**EMIHUDRAFT_349815 Aldehyde dehydrogenase in Emiliania huxleyi [R1DXJ7]**

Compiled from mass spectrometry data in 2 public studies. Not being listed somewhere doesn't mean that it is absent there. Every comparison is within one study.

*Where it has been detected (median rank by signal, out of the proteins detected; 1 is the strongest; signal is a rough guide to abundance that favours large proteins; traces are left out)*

cultured cells; no. 1100 of 2300 (2 studies, 290 to 1900)

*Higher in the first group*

100 nM HHQ vs DMSO control, in Emiliania huxleyi cultures: 3.7× (n=4)
100 ng/ml HHQ vs DMSO vehicle control, in axenic Emiliania huxleyi CCMP2090 cultures: 4.7× (n=4)